# Mus musculus Eukaryotic translation initiation factor 3 subunit K (Eif3k) (entries 1 to 196 of 392)

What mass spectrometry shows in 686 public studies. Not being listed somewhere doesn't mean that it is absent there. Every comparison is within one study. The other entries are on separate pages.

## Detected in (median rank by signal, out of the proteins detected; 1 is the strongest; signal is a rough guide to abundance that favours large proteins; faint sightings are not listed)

- CGR8 cells	no. 360 of 6000 (1 study)
- lung adenocarcinoma cells	no. 350 of 5500 (1 study)
- pluripotent stem cells	no. 500 of 7000 (1 study)
- Paneth cells	no. 420 of 4600 (1 study)
- head	no. 480 of 5800 (1 study)
- Paneth cells (Mus musculus with Salmonella enterica)	no. 430 of 4600 (1 study)
- pancreas	no. 600 of 7000 (3 studies, 590 to 680)
- pancreatic epithelial cells	no. 560 of 5400 (1 study)
- hepatoma cells	no. 730 of 8600 (1 study)
- embryonic cerebral cortex	no. 630 of 6200 (2 studies, 610 to 660)
- cortical neurons (Mus musculus with West Nile virus)	no. 570 of 4800 (1 study)
- paw skin	no. 690 of 6900 (2 studies, 570 to 800)
- neuroblastoma tumor	no. 750 of 8200 (2 studies, 620 to 890)
- Neuro-2a cells	no. 610 of 5200 (4 studies, 390 to 1200)
- mast cells	no. 700 of 6600 (1 study)
- J774A.1 cells	no. 670 of 5900 (1 study)
- activated T cells	no. 430 of 2300 (1 study)
- γδT17 cells	no. 700 of 6100 (1 study)
- embryonic stem cells	no. 640 of 5000 (25 studies, middle half 520 to 820)
- Hoxb8 progenitor cells	no. 640 of 4800 (1 study)
- thymus	no. 820 of 7800 (3 studies, 780 to 1900)
- Hepa 1-6 cells	no. 730 of 6100 (2 studies, 570 to 900)
- E0771 cells	no. 730 of 6000 (1 study)
- retinal progenitor cells	no. 660 of 4700 (1 study)
- activated CD4+ T cells	no. 660 of 4600 (2 studies, 580 to 740)
- gonadal white adipocytes	no. 850 of 7600 (1 study)
- pancreatic cancer cells	no. 820 of 7100 (1 study)
- blood progenitor cells	no. 900 of 8300 (1 study)
- Ba/F3 cells	no. 690 of 4900 (3 studies, 540 to 900)
- MutuDC cells	no. 800 of 6400 (1 study)
- MEF cells	no. 720 of 5100 (1 study)
- neural stem cells	no. 640 of 4000 (3 studies, 570 to 1300)
- AML12 cells	no. 650 of 4100 (3 studies, 480 to 860)
- activated B cells	no. 900 of 7800 (2 studies, 860 to 940)
- small cell lung cancer cells	no. 780 of 5700 (1 study)
- T cells	no. 810 of 6100 (3 studies, 710 to 1000)
- hematopoietic progenitor cells	no. 840 of 6600 (1 study)
- hematopoietic stem cells	no. 750 of 5100 (2 studies, 660 to 840)
- bone marrow	no. 720 of 4400 (4 studies, 540 to 1100)
- GT1-7 cells	no. 660 of 3700 (1 study)
- AML cells	no. 820 of 5600 (1 study)
- midbrain	no. 780 of 5100 (1 study)
- gastruloids	no. 790 of 5000 (1 study)
- bone marrow inflammatory monocytes	no. 920 of 6700 (1 study)
- neocortex	no. 820 of 5100 (1 study)
- RAW264.7 cells (Mus musculus with Streptococcus suis)	no. 610 of 2800 (1 study)
- C2C12 cells	no. 900 of 6100 (2 studies, 670 to 1100)
- blastocyst	no. 760 of 4300 (4 studies, 600 to 3500)
- CD8+ T cells	no. 930 of 6500 (15 studies, middle half 680 to 1200)
- BV-2 cells	no. 910 of 6000 (5 studies, 780 to 2400)
- marginal zone B cells	no. 820 of 4900 (1 study)
- stomach	no. 1000 of 7700 (3 studies, 850 to 1300)
- splenic marginal zone B cells	no. 820 of 4900 (1 study)
- pre-B cells	no. 640 of 3000 (2 studies)
- dorsal root ganglion	no. 1000 of 7900 (3 studies, 980 to 1100)
- renal proximal tubule cells	no. 530 of 2000 (1 study)
- IMG microglial cells	no. 1000 of 7700 (2 studies, 960 to 1100)
- pancreatic islets	no. 920 of 5900 (5 studies, 740 to 2900)
- CT26 cells	no. 560 of 2100 (1 study)
- colon (Mus musculus with Citrobacter rodentium)	no. 840 of 4700 (1 study)
- RAW264.7 cells	no. 870 of 5100 (4 studies, 610 to 1200)
- somites	no. 1100 of 7500 (1 study)
- lens fiber cells	no. 590 of 2300 (1 study)
- CD4+ T cells	no. 960 of 6100 (9 studies, middle half 780 to 1200)
- lens	no. 690 of 3100 (2 studies, 670 to 700)
- reticulocytes	no. 550 of 2000 (1 study)
- 3T3-L1 adipocytes	no. 680 of 3000 (1 study)
- posterior presomitic mesoderm	no. 1100 of 7400 (1 study)
- kidney glomerulus	no. 1200 of 8800 (1 study)
- gonadal adipose tissue	no. 1000 of 6400 (1 study)
- preCFU-E bone marrow progenitors	no. 840 of 4400 (1 study)
- spermatogonia	no. 970 of 5900 (2 studies, 790 to 1200)
- anterior presomitic mesoderm	no. 1100 of 7500 (1 study)
- peritoneal macrophages	no. 1000 of 6800 (1 study)
- kidney medullary cells	no. 840 of 4200 (1 study)
- calvarial osteoblasts	no. 900 of 4800 (1 study)
- NIH-3T3 cells	no. 880 of 4600 (8 studies, middle half 770 to 1200)
- mIMCD-3 cells	no. 930 of 5100 (2 studies, 900 to 970)
- embryonic fibroblasts	no. 910 of 4800 (26 studies, middle half 670 to 1200)
- spleen T cells	no. 760 of 3300 (1 study)
- large intestine	no. 1100 of 7300 (1 study)
- spermatocytes	no. 1100 of 7000 (1 study)
- CLU177 cells	no. 860 of 4100 (1 study)
- bone marrow neutrophils	no. 860 of 4000 (3 studies, 850 to 1700)
- NCU10K cells	no. 820 of 3600 (1 study)
- jejunum	no. 1100 of 6700 (2 studies, 700 to 1600)
- spleen	no. 1100 of 6300 (12 studies, middle half 760 to 1900)
- bone marrow pro/pre-B cells	no. 900 of 4200 (1 study)
- MPC3 cells	no. 700 of 2500 (1 study)
- alveolar macrophages	no. 890 of 4000 (1 study)
- splenic red pulp macrophages	no. 1100 of 6400 (1 study)
- T-cell blasts	no. 910 of 4100 (1 study)
- bEnd.3 cells	no. 1000 of 5300 (2 studies, 1000 to 1100)
- pericytes	no. 1000 of 5000 (1 study)
- iKras PDAC cells	no. 1000 of 5100 (1 study)
- round spermatids	no. 1100 of 6100 (2 studies)
- cortical cultures (Mus musculus with Human alphaherpesvirus 1)	no. 920 of 4100 (1 study)
- embryo head	no. 1200 of 7400 (1 study)
- leukemia stem cells	no. 1100 of 6100 (2 studies, 470 to 1800)
- intestinal organoids	no. 1000 of 4600 (3 studies, 960 to 1500)
- neural progenitor cells	no. 720 of 2400 (3 studies, 580 to 810)
- spinal cord macrophages	no. 1400 of 8400 (1 study)
- preMegE bone marrow progenitors	no. 980 of 4200 (1 study)
- subcutaneous white adipose tissue	no. 1200 of 6100 (3 studies, 1000 to 1200)
- BMA3.1A7 cells	no. 1100 of 5500 (1 study)
- cardiac outflow tract	no. 1200 of 6200 (1 study)
- cortical cultures	no. 990 of 4200 (1 study)
- Pfa1 cells	no. 980 of 4100 (1 study)
- natural killer cells	no. 1000 of 4600 (2 studies, 770 to 1300)
- inhibitory forebrain neurons	no. 960 of 3800 (1 study)
- cytotoxic T cells	no. 1300 of 6600 (5 studies, 740 to 1400)
- MIN6 cells	no. 1200 of 5600 (2 studies, 510 to 1900)
- calvaria	no. 1100 of 4600 (1 study)
- intestine	no. 1400 of 7800 (2 studies, 780 to 2000)
- adipose tissue	no. 1300 of 6500 (1 study)
- C2C12 myotubes	no. 980 of 3800 (3 studies, 360 to 1200)
- forearm bone	no. 1300 of 6400 (1 study)
- left ventricle	no. 1100 of 4800 (5 studies, 780 to 2100)
- lung tumor-derived cells	no. 700 of 1800 (1 study)
- morula	no. 940 of 3300 (3 studies, 390 to 3400)
- forebrain excitatory neurons	no. 1100 of 4700 (1 study)
- oocytes	no. 1000 of 3600 (4 studies, 500 to 1200)
- ovary	no. 1400 of 6900 (2 studies, 980 to 1800)
- bone marrow-derived dendritic cells	no. 940 of 3200 (1 study)
- Hoxb8-derived macrophages	no. 1200 of 5100 (2 studies, 1100 to 1200)
- full-grown oocytes	no. 950 of 3200 (2 studies, 650 to 1300)
- skin	no. 880 of 2700 (3 studies, 730 to 1000)
- femur	no. 1300 of 6200 (1 study)
- primary hepatocytes	no. 1200 of 4900 (2 studies, 960 to 1400)
- intestinal epithelial cells	no. 1500 of 7300 (1 study)
- naive CD4+ T cells	no. 1100 of 3800 (3 studies, 970 to 1100)
- bone marrow-derived macrophages	no. 1100 of 4300 (12 studies, middle half 990 to 1800)
- preosteoclasts	no. 1300 of 5600 (1 study)
- cortical neurons	no. 1300 of 5200 (8 studies, middle half 1100 to 1900)
- 8-cell embryo	no. 860 of 2400 (1 study)
- right ventricle	no. 1200 of 4800 (4 studies, 790 to 2200)
- macrophages	no. 1300 of 5500 (2 studies, 750 to 1900)
- hippocampal CA pyramidal cell layer	no. 1100 of 3800 (1 study)
- astrocytes	no. 1500 of 6800 (2 studies, 1400 to 1500)
- pelvis	no. 1400 of 6100 (1 study)
- spinal cord neural stem cells	no. 1300 of 5400 (1 study)
- oocytes and preimplantation embryos	no. 950 of 2600 (1 study)
- mammary tumor cells	no. 980 of 2800 (2 studies, 570 to 1400)
- 2-cell embryo	no. 880 of 2200 (1 study)
- Pfa1 embryonic fibroblasts	no. 810 of 1900 (1 study)
- B16-F10 cells	no. 1600 of 7400 (1 study)
- testis	no. 1400 of 5500 (8 studies, middle half 1300 to 1600)
- glomeruli	no. 1900 of 9700 (1 study)
- prostate	no. 1000 of 3100 (2 studies, 960 to 1100)
- fibroblasts	no. 1500 of 6400 (2 studies, 1000 to 2000)
- liver-recruited macrophages	no. 1300 of 4600 (1 study)
- forepaw	no. 1100 of 3500 (1 study)
- immortalized macrophages	no. 1100 of 3400 (2 studies, 1100 to 1200)
- small intestine	no. 1500 of 6000 (2 studies, 1200 to 1800)
- embryo	no. 1400 of 5400 (2 studies, 530 to 2300)
- tail tendon	no. 940 of 2300 (1 study)
- primary myoblasts	no. 1400 of 5000 (2 studies)
- 1-cell embryo	no. 980 of 2500 (1 study)
- Th2 cells	no. 1700 of 7200 (2 studies, 1200 to 2200)
- LSK hematopoietic stem and progenitor cells	no. 770 of 1500 (1 study)
- ileum	no. 1600 of 6100 (1 study)
- submandibular gland	no. 1200 of 3900 (1 study)
- mini-oocytes	no. 1600 of 6000 (1 study)
- immortalized bone marrow-derived macrophages	no. 1300 of 4400 (5 studies, 540 to 2200)
- granulosa cells	no. 1100 of 3200 (1 study)
- fetal liver HSPCs	no. 1200 of 3800 (1 study)
- muscle stem cells	no. 1600 of 5900 (2 studies, 820 to 2300)
- Hoxb8-FL cells	no. 1000 of 2600 (1 study)
- microglia	no. 1500 of 5600 (10 studies, middle half 1400 to 1800)
- cortico-hippocampal neurons	no. 1300 of 3800 (1 study)
- hypothalamus	no. 1600 of 6000 (5 studies, 1100 to 2100)
- peripheral nerve	no. 1100 of 2900 (1 study)
- induced regulatory T cells	no. 1300 of 3800 (1 study)
- cancer-associated fibroblasts	no. 1500 of 5500 (1 study)
- quadriceps muscle	no. 1200 of 3100 (3 studies, 760 to 1300)
- 4-cell embryo	no. 950 of 2000 (1 study)
- naive CD8+ T cells	no. 1400 of 4700 (2 studies, 1200 to 1700)
- muscle satellite cells	no. 1100 of 2700 (1 study)
- lung neutrophils	no. 1300 of 4000 (2 studies, 1300 to 1400)
- alveolar type 2 cells	no. 1300 of 3700 (1 study)
- hippocampal neurons	no. 1800 of 7300 (2 studies, 1200 to 2400)
- dentate gyrus granule cell layer	no. 1300 of 3700 (1 study)
- nucleus pulposus	no. 1400 of 4300 (1 study)
- lymph node T cells	no. 1800 of 7000 (1 study)
- peritoneal exudate cells	no. 1500 of 4700 (1 study)
- liver	no. 1500 of 5000 (78 studies, middle half 1300 to 2000)
- KPK cells	no. 1300 of 3700 (1 study)
- retina	no. 1500 of 4600 (10 studies, middle half 1200 to 2000)
- C2C12 myoblasts	no. 910 of 1700 (1 study)
- lacrimal gland	no. 840 of 1500 (1 study)
- gastric epithelial cells	no. 1500 of 4400 (1 study)
- LM3 cells	no. 1700 of 5800 (1 study)
- brown adipose tissue	no. 1500 of 4700 (8 studies, middle half 1300 to 2300)
- peritoneal mast cells	no. 1500 of 4700 (1 study)
- tibialis anterior muscle	no. 1100 of 2400 (2 studies)
- sciatic nerve	no. 1700 of 5500 (6 studies, 1400 to 2800)